**Retinoblastoma-binding protein 5 (RBBP5) in Homo sapiens [Q15291] (entries 1 to 300 of 600)**

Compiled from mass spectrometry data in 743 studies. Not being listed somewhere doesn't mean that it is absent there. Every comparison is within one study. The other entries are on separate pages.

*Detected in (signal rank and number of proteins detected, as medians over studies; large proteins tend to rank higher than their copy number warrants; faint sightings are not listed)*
mammary xenograft tumor (Homo sapiens with Mus musculus); rank 580 of 8100 (1 study)
myotubes; rank 500 of 4800 (1 study)
NCI-H660 cells; rank 720 of 9500 (1 study)
neural stem cell spheroids; rank 490 of 2600 (1 study)
MAST109 cells; rank 1400 of 8700 (1 study)
Flp-In T-REx 293 cells; rank 1400 of 8300 (1 study)
Mast97 cells; rank 1400 of 8700 (1 study)
JHOC-5 cells; rank 1300 of 6900 (2 studies, 420 to 2100)
SF188 cells; rank 810 of 2800 (1 study)
fibroblasts (Homo sapiens with Human betaherpesvirus 5); rank 1300 of 6900 (1 study)
KCNR cells; rank 1500 of 8700 (1 study)
A549 cells (Homo sapiens with Simian adenovirus Y25 with Severe acute respiratory syndrome coronavirus 2); rank 1400 of 6400 (1 study)
osteosarcoma cells; rank 1500 of 7100 (1 study)
LP-1 cells; rank 1600 of 8100 (1 study)
giant cell tumor of bone cells; rank 1500 of 7000 (1 study)
HMy2.C1R cells; rank 1600 of 7700 (1 study)
colon cancer cells; rank 1400 of 6100 (1 study)
HBLAK cells; rank 910 of 2400 (1 study)
cervical squamous cell carcinoma cells; rank 1500 of 6300 (1 study)
Merkel cell carcinoma xenograft tumor (Homo sapiens with Mus musculus); rank 2000 of 11000 (1 study)
T-ALL cells; rank 1600 of 7500 (1 study)
SW1710 cells; rank 960 of 2500 (1 study)
renal proximal tubular epithelial cells (Homo sapiens with BK polyomavirus); rank 1700 of 7500 (1 study)
OPM-2 cells; rank 1700 of 8100 (1 study)
renal proximal tubular epithelial cells; rank 1700 of 7500 (1 study)
D283 Med cells; rank 2000 of 9600 (1 study)
VM-Cub-1 cells; rank 1000 of 2400 (1 study)
MOLT-4 cells; rank 1600 of 5600 (2 studies, 1500 to 1700)
MelJuSo cells; rank 1700 of 6700 (1 study)
CD4+ CAR-T cells; rank 1500 of 5100 (1 study)
trophectoderm-like cells; rank 2000 of 8600 (1 study)
iPSC-derived neural cells; rank 2000 of 8300 (1 study)
CD4+CCR6+ T cells; rank 1600 of 5000 (1 study)
skeletal muscle fibers; rank 1200 of 3200 (1 study)
double-positive cells; rank 1700 of 5800 (1 study)
neurons; rank 1700 of 5800 (1 study)
RC-K8 cells; rank 2000 of 7800 (1 study)
fibroblasts (Homo sapiens with Murine respirovirus); rank 2000 of 7300 (1 study)
fibroblasts; rank 2000 of 7300 (3 studies, 1900 to 2300)
JJN-3 cells; rank 2100 of 8400 (1 study)
NCI-H929 cells; rank 2100 of 8500 (1 study)
NB1 cells; rank 2100 of 8300 (2 studies, 1200 to 3000)
SEM cells; rank 2100 of 8100 (1 study)
A2780 cells; rank 2000 of 7300 (3 studies, 1300 to 2700)
monocyte-derived macrophages; rank 1700 of 5500 (2 studies, 670 to 2800)
TIG-3 cells; rank 1900 of 6700 (1 study)
SW1463 cells; rank 2200 of 8600 (1 study)
H460 cells; rank 1900 of 6500 (1 study)
IMR-90 cells; rank 2100 of 7500 (1 study)
KM12 cells; rank 1800 of 5500 (2 studies)
LPS141 cells; rank 2000 of 6600 (1 study)
MCF7-TR cells; rank 1300 of 3100 (1 study)
Flp-In 293 cells; rank 2100 of 7700 (1 study)
neuroblastoma cells; rank 1500 of 3800 (1 study)
HEL cells; rank 1800 of 5500 (1 study)
SK-N-BE(2) cells; rank 2000 of 6600 (2 studies, 1800 to 2100)
SK-N-BE(2) cells (Homo sapiens with Human alphaherpesvirus 3); rank 1800 of 5600 (1 study)
tumor pericytes; rank 1800 of 5600 (1 study)
Ewing sarcoma xenograft tumors (Homo sapiens with Mus musculus); rank 1800 of 5600 (1 study)
embryoid bodies; rank 2100 of 7200 (1 study)
pelvis; rank 1800 of 5400 (1 study)
MIA PaCa-2 cells; rank 2000 of 6500 (6 studies, 1700 to 3300)
1BR3-hTERT cells; rank 2200 of 7400 (1 study)
LNCaP AI cells; rank 2100 of 6700 (1 study)
peripheral blood AML blasts; rank 1900 of 5500 (1 study)
MEL202 R625G-DEG cells; rank 2200 of 7900 (1 study)
prostate cancer cells; rank 2300 of 8400 (2 studies, 1700 to 3000)
K562 cells; rank 2000 of 5900 (21 studies, middle half 1600 to 2100)
mobilized peripheral blood CD34+ cells; rank 2300 of 8300 (1 study)
iPSC-derived neuronal cells; rank 2200 of 7600 (1 study)
lymphoma cell lines; rank 2400 of 9100 (1 study)
A673 cells; rank 2000 of 5900 (2 studies, 1700 to 2300)
prostate cancer organoids; rank 2200 of 7100 (1 study)
NCI-H1568 cells; rank 2200 of 7200 (1 study)
hematopoietic stem cells; rank 1500 of 3500 (1 study)
peripheral blood leukemia cells; rank 1900 of 5600 (3 studies, 1600 to 2100)
fibroblasts (Homo sapiens with human cytomegalovirus); rank 2100 of 6600 (1 study)
CD34+ hematopoietic stem/progenitor cells; rank 2200 of 7000 (1 study)
SNU-C5 cells (Homo sapiens with Escherichia coli); rank 2500 of 9100 (1 study)
MCF-7 cells; rank 2000 of 5600 (24 studies, middle half 1500 to 2400)
LUHMES cells; rank 1800 of 4700 (2 studies, 1500 to 2000)
BT-549 cells; rank 2200 of 7000 (3 studies, 1500 to 2800)
naive T cells; rank 1900 of 5400 (1 study)
NT2-D1 cells; rank 1800 of 4800 (1 study)
OV81.2 cells; rank 2200 of 7200 (1 study)
urothelial cells (Homo sapiens with BK polyomavirus); rank 2300 of 7500 (1 study)
OVCAR-3 cells; rank 2400 of 8700 (2 studies, 1900 to 3000)
memory T cells; rank 2000 of 5500 (1 study)
bone marrow mesenchymal stem cells; rank 2200 of 7100 (1 study)
Ishikawa cells; rank 2200 of 6800 (1 study)
osteoblasts; rank 2200 of 7100 (1 study)
urothelial cells; rank 2300 of 7500 (1 study)
cancer cell lines; rank 2200 of 6900 (2 studies, 2100 to 2300)
HD-MB03 cells; rank 1800 of 4300 (2 studies, 1000 to 2500)
brain; rank 2100 of 6300 (1 study)
melanoma; rank 2300 of 7400 (2 studies, 1700 to 2900)
SK-MEL-147 cells; rank 2400 of 8000 (1 study)
NT2 cells; rank 2100 of 6100 (2 studies, 1500 to 2700)
SH-SY5Y cells; rank 2300 of 7500 (12 studies, middle half 1900 to 2700)
293T cells (Homo sapiens with Severe acute respiratory syndrome coronavirus 2); rank 2400 of 7600 (1 study)
OCI-Ly1 cells; rank 2400 of 7900 (1 study)
2-cell embryo; rank 2100 of 6100 (1 study)
HAP1 cells; rank 2300 of 7100 (10 studies, middle half 1900 to 2600)
T-REx-293 cells; rank 2300 of 7100 (2 studies, 2100 to 2500)
SNU-C5 cells; rank 2400 of 8000 (1 study)
Huh7 cells (Homo sapiens with Severe acute respiratory syndrome coronavirus 2); rank 2400 of 7600 (1 study)
NIH:OVCAR-3 cells; rank 1900 of 4900 (1 study)
colorectal cancer organoids; rank 2200 of 6300 (2 studies, 1600 to 2800)
HEK293 Flp-In cells; rank 2500 of 8400 (1 study)
BT-20 cells; rank 2500 of 8100 (1 study)
Huh7 cells (Homo sapiens with MERS coronavirus); rank 2300 of 6900 (1 study)
iPSC-derived cardiomyocyte differentiation culture; rank 1800 of 4400 (1 study)
RPMI-8226 cells; rank 2200 of 6200 (2 studies)
leukemic stem/progenitor cells; rank 2500 of 7800 (1 study)
KBM-7 cells; rank 2400 of 7500 (1 study)
OVCAR-8 cells; rank 2300 of 6600 (1 study)
GSC456 glioblastoma stem cells; rank 2400 of 7000 (1 study)
KM12L4a cells; rank 2100 of 5600 (1 study)
ERα-CALUX cells; rank 1900 of 4700 (1 study)
HEK293 cells; rank 2300 of 6700 (38 studies, middle half 1800 to 2900)
AML cells; rank 2200 of 6000 (3 studies, 2100 to 4400)
neural stem cells; rank 2600 of 8400 (2 studies, 2500 to 2700)
PSN1 cells; rank 2700 of 8900 (1 study)
SW480 cells; rank 2400 of 6900 (7 studies, 1800 to 3300)
RH36 cells; rank 1900 of 4300 (1 study)
iPSC-derived microglia; rank 2300 of 6700 (2 studies, 2300 to 2400)
Ramos cells; rank 1900 of 4500 (3 studies, 1900 to 3100)
OV231 cells; rank 2400 of 7200 (1 study)
N/TERT-1 keratinocytes; rank 2400 of 6900 (1 study)
embryonic stem cells; rank 2400 of 7200 (5 studies, 1900 to 3200)
MCF7 and T47D cells; rank 2500 of 7400 (1 study)
Hs 578T cells; rank 2100 of 5500 (1 study)
Calu-3 cells (Homo sapiens with Severe acute respiratory syndrome coronavirus 2); rank 2500 of 7400 (3 studies, 2400 to 3500)
CD3+ T cells; rank 1600 of 3100 (1 study)
MV4-11 cells; rank 2400 of 6700 (5 studies, 2300 to 3300)
glioblastoma cells; rank 2500 of 7200 (3 studies, 2000 to 2800)
HFFF-TERT fibroblasts (Homo sapiens with Human betaherpesvirus 5); rank 2400 of 7000 (2 studies, 2200 to 2700)
peripheral blood mononuclear cells; rank 2300 of 6100 (4 studies, 1300 to 3900)
HPAC cells; rank 1900 of 4100 (2 studies, 1200 to 2500)
mammary epithelial and breast cancer cell lines; rank 1900 of 4300 (1 study)
cortical plate; rank 1500 of 2600 (1 study)
A549-hACE2 cells (Homo sapiens with Severe acute respiratory syndrome coronavirus 2); rank 2400 of 6700 (1 study)
Jurkat cells; rank 2400 of 6500 (14 studies, middle half 2200 to 2700)
telencephalic organoids; rank 2300 of 5900 (1 study)
HCCLM3 cells; rank 2300 of 5800 (1 study)
HSC-6 cells; rank 1700 of 3200 (1 study)
ES-2 cells; rank 2100 of 4800 (1 study)
SaOS-2 cells; rank 2200 of 5400 (2 studies, 1400 to 3000)
HaCaT cells; rank 2700 of 8400 (3 studies, 2600 to 3900)
293T cells; rank 2200 of 5400 (2 studies, 2100 to 2300)
C-28/I2 cells; rank 1900 of 3800 (1 study)
ovarian clear cell carcinoma cells; rank 2400 of 6100 (1 study)
induced pluripotent stem cells; rank 2600 of 7700 (13 studies, middle half 2300 to 3400)
JeKo-1 cells; rank 2200 of 5500 (1 study)
cultured cancer cells; rank 2800 of 8300 (1 study)
TEX cells; rank 2500 of 6800 (1 study)
HEK293T cells; rank 2300 of 5800 (35 studies, middle half 1700 to 2600)
induced neurons; rank 2600 of 7600 (3 studies, 980 to 4200)
UM-UC-3 cells; rank 2000 of 4100 (2 studies, 1900 to 2000)
SK-MEL-2 cells; rank 2500 of 6600 (1 study)
HL-60 cells; rank 2300 of 5500 (4 studies, 1400 to 3400)
BE(2)-C cells; rank 2200 of 5400 (2 studies, 1900 to 2600)
U1 cells (Homo sapiens with Human immunodeficiency virus 1); rank 2400 of 6400 (1 study)
LM2 cells; rank 2600 of 7400 (1 study)
pancreatic islets; rank 2300 of 5800 (2 studies, 2000 to 2600)
midbrain organoids; rank 2400 of 6300 (1 study)
A375R cells; rank 2300 of 5600 (1 study)
A549-hACE2 cells; rank 2500 of 6700 (1 study)
chronic lymphocytic leukemia cells; rank 1900 of 3800 (3 studies, 1600 to 2400)
HT-1080 cells; rank 2500 of 6600 (4 studies, 2200 to 3700)
A375 cells; rank 2400 of 6200 (9 studies, middle half 1800 to 2800)
U2OS cells; rank 2300 of 5400 (17 studies, middle half 2100 to 2700)
iPSC-derived retinal pigment epithelium; rank 2700 of 7600 (1 study)
A549 cells (Homo sapiens with Human adenovirus C serotype 5); rank 2300 of 5600 (1 study)
HSMM-C3 cells; rank 2000 of 4100 (1 study)
143B cells; rank 2100 of 4500 (1 study)
T24 cells; rank 2500 of 6400 (2 studies, 2000 to 3000)
THP-1 cells; rank 2400 of 5900 (13 studies, middle half 1700 to 3000)
pancreatic tumor; rank 2800 of 8200 (2 studies, 690 to 5000)
MM.1S cells; rank 2400 of 5900 (7 studies, 1900 to 3600)
glioma stem cells; rank 2900 of 8500 (2 studies, 2600 to 3200)
MFM223 and MDA-MB-231 cells; rank 2600 of 6900 (1 study)
A431 cells; rank 2800 of 8000 (2 studies, 2100 to 3600)
Caco-2 cells; rank 2600 of 6800 (3 studies, 200 to 3100)
cerebral organoids; rank 2700 of 7200 (4 studies, 2300 to 3400)
GP2d cells; rank 2500 of 6200 (1 study)
DAOY cells; rank 2500 of 5900 (2 studies, 1800 to 3100)
mesangial cells; rank 2600 of 6800 (1 study)
imBMEP-A cells; rank 1900 of 3500 (1 study)
Panc 10.05 cells; rank 2400 of 5500 (1 study)
skin tumor; rank 2600 of 6500 (1 study)
RKO cells; rank 2700 of 7000 (5 studies, 2600 to 3500)
Huh7 cells (Homo sapiens with SARS coronavirus); rank 2600 of 6500 (1 study)
Kasumi-1 cells; rank 2300 of 5000 (2 studies, 1300 to 3300)
neural progenitor cells; rank 2800 of 7300 (3 studies, 1300 to 2800)
1321N1 cells; rank 3400 of 11000 (1 study)
HFFF2 cells (Homo sapiens with Human betaherpesvirus 5); rank 2700 of 6800 (1 study)
lung; rank 3000 of 8800 (3 studies, 2900 to 4100)
gastric cancer cell lines; rank 2800 of 7500 (1 study)
MCF10A cells; rank 2800 of 7200 (5 studies, 2500 to 3800)
pluripotent stem cells; rank 2400 of 5600 (1 study)
HCT116 cells; rank 2500 of 6000 (24 studies, middle half 1800 to 2700)
OCI cells; rank 1700 of 2600 (1 study)
SeAx cells; rank 1900 of 3500 (1 study)
iPSC-derived neurons; rank 2500 of 5700 (4 studies, 1700 to 3500)
Ewing sarcoma cells; rank 2800 of 7300 (1 study)
CD4+ T cells; rank 2900 of 7700 (2 studies, 1600 to 4200)
acute myeloid leukemia cells; rank 2200 of 4300 (1 study)
HaCaT cells (Homo sapiens with Human alphaherpesvirus 1); rank 2500 of 5800 (1 study)
BT-474 cells; rank 2500 of 5800 (4 studies, 1300 to 2700)
neutrophils; rank 1800 of 2900 (1 study)
intermediate monocytes; rank 2100 of 4100 (1 study)
peripheral blood leukocytes; rank 2100 of 4100 (1 study)
SK-MEL-28 cells; rank 3400 of 11000 (1 study)
AC16 cells (Homo sapiens with Severe acute respiratory syndrome coronavirus 2); rank 2200 of 4400 (1 study)
MDA-MB-468 cells; rank 2700 of 6700 (3 studies, 2300 to 3000)
T47D cells; rank 2500 of 5600 (5 studies, 1500 to 2900)
MDA-MB-231-LM2 cells; rank 2500 of 5600 (1 study)
KURAMOCHI cells; rank 2400 of 5100 (1 study)
RD cells; rank 3000 of 7700 (2 studies, 2700 to 3300)
HT-29 cells; rank 2900 of 7500 (5 studies, 2400 to 3500)
EA.hy926 cells; rank 3000 of 7900 (2 studies, 2900 to 3100)
SU.86.86 cells; rank 3000 of 7900 (1 study)
LS180 cells; rank 3600 of 11000 (1 study)
Calu-3 cells; rank 2900 of 7400 (2 studies, 2400 to 3500)
hTERT RPE-1 cells; rank 3000 of 7800 (2 studies, 2900 to 3200)
HLE-B3 cells; rank 2300 of 4600 (1 study)
MDA-MB-231 cells; rank 2600 of 5700 (23 studies, middle half 2100 to 3000)
patient-derived tumoroids; rank 2800 of 6600 (1 study)
K029A cells; rank 2800 of 6600 (1 study)
pelvis bone marrow; rank 2500 of 5500 (1 study)
PANC-1 cells; rank 2900 of 7200 (4 studies, 2600 to 3800)
VCaP cells; rank 2700 of 6300 (2 studies, 2500 to 3000)
IGROV1 cells; rank 2500 of 5200 (1 study)
vertebra bone marrow; rank 2500 of 5400 (1 study)
P12-ICHIKAWA cells; rank 2000 of 3300 (1 study)
regulatory T cells; rank 1900 of 3100 (1 study)
medulloblastoma; rank 3000 of 7700 (2 studies, 2400 to 3700)
PC-3 and PC-3M cells; rank 1800 of 2600 (1 study)
SK-N-SH cells (Homo sapiens with West Nile virus); rank 2000 of 3200 (1 study)
CaOV3 cells; rank 2500 of 5000 (1 study)
ventricular zone; rank 1800 of 2600 (1 study)
pancreatic neuroendocrine neoplasm; rank 2900 of 7000 (1 study)
tumor; rank 2800 of 6200 (1 study)
BJ-5ta cells; rank 2800 of 6400 (1 study)
SW620 cells; rank 2900 of 6800 (3 studies, 1900 to 3000)
U937 cells; rank 2700 of 5800 (5 studies, 1300 to 3200)
QBI-293 cells; rank 2900 of 7000 (1 study)
LS1034 cells; rank 3100 of 7900 (1 study)
WaGa cells (Homo sapiens with Merkel cell polyomavirus); rank 2300 of 4200 (1 study)
NCI-H292 cells; rank 2700 of 6000 (1 study)
ARPE-19 cells; rank 2900 of 6600 (2 studies, 2500 to 3200)
conventional CD4+ T cells; rank 1900 of 3000 (1 study)
dentate gyrus; rank 2500 of 4900 (1 study)
OECM-1 cells; rank 2900 of 6700 (1 study)
OCI-AML3 cells; rank 2500 of 5100 (2 studies, 2000 to 3100)
stem cell-derived cerebral organoids; rank 2700 of 5600 (1 study)
HMC3 cells; rank 3200 of 8100 (2 studies, 2400 to 4000)
WM239A cells; rank 3000 of 7200 (1 study)
AC16 cells; rank 2900 of 6500 (2 studies, 2700 to 3000)
SK-N-SH cells (Homo sapiens with Japanese encephalitis virus); rank 2000 of 3200 (1 study)
MNT-1 cells; rank 2700 of 5800 (2 studies, 1900 to 3500)
Huh7 cells; rank 3100 of 7400 (9 studies, middle half 2400 to 3300)
blastocyst; rank 2700 of 5800 (1 study)
iPSC-derived endothelial cells; rank 2900 of 6700 (1 study)
HPB-ALL cells; rank 2000 of 3200 (1 study)
retinal pigment epithelium; rank 3000 of 7100 (1 study)
HCT-15 cells; rank 2800 of 5900 (2 studies, 1100 to 4400)
TT cells; rank 3200 of 8100 (1 study)
KYSE-270 cells; rank 3300 of 8300 (1 study)
COR-L24 cells; rank 3300 of 8500 (1 study)
lentoid bodies; rank 3400 of 8700 (1 study)
kidney organoids; rank 2100 of 3500 (1 study)
low-density neutrophils; rank 2100 of 3200 (1 study)
vertebra; rank 2700 of 5700 (1 study)
A549-ACE2 cells; rank 2700 of 5700 (3 studies, 2200 to 2800)
skull; rank 2400 of 4200 (2 studies, 1800 to 2900)
SK-N-SH cells; rank 2100 of 3300 (1 study)
SiHa cells (Homo sapiens with Human papillomavirus type 16); rank 2300 of 3900 (1 study)
AGS cells; rank 2600 of 5300 (3 studies, 1500 to 2700)
LOUCY cells; rank 2200 of 3600 (1 study)
SKM-1 cells; rank 2800 of 6000 (1 study)
pericytes; rank 3000 of 6500 (1 study)
SK-BR-3 cells; rank 2800 of 5700 (2 studies, 2700 to 2900)
HepG2 cells; rank 3000 of 6700 (17 studies, middle half 2800 to 3400)
ALL-SIL cells; rank 2100 of 3300 (1 study)
LS174T cells; rank 2800 of 6000 (1 study)
BLM cells; rank 3200 of 7700 (1 study)
PC-3 cells; rank 3100 of 6900 (7 studies, 1500 to 3500)
exocrine pancreas; rank 2800 of 5800 (2 studies, 2600 to 3000)
Capan-2 cells; rank 2600 of 4900 (1 study)
KG-1a cells; rank 2900 of 6000 (1 study)
KG-1 cells; rank 2900 of 6000 (1 study)
DU145 cells; rank 2900 of 6200 (2 studies, 2800 to 3000)
AML blasts; rank 2800 of 5800 (2 studies, 2200 to 3400)
H441 cells; rank 3300 of 7700 (2 studies, 2600 to 3900)
iPSC-derived dopaminergic neurons; rank 3500 of 8800 (1 study)
Hep3B2.1-7 cells; rank 3000 of 6600 (1 study)
EBC-1 cells; rank 3100 of 7100 (1 study)
SUM159PT cells; rank 2900 of 6000 (4 studies, 1800 to 3000)